Title: Rattus norvegicus Crim1 (Cysteine rich transmembrane BMP regulator 1)

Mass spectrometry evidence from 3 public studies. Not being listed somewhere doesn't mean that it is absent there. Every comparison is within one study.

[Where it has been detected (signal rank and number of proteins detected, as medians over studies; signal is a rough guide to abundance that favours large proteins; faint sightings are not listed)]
bone marrow mesenchymal stromal cells; no. 5000 of 7300 (1 study)

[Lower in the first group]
7-day myotubes vs undifferentiated myoblasts — membrane-enriched fraction of rat L6 myoblast cell line differentiated into myotubes — 1.4-fold (n=3)

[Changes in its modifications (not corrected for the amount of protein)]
Y1020 phosphorylation (D4AEK3): myocardial hypertrophy and fibrosis model vs control — rat cardiac cells in an in vitro model of myocardial hypertrophy and fibrosis — 1.6-fold lower (n=3)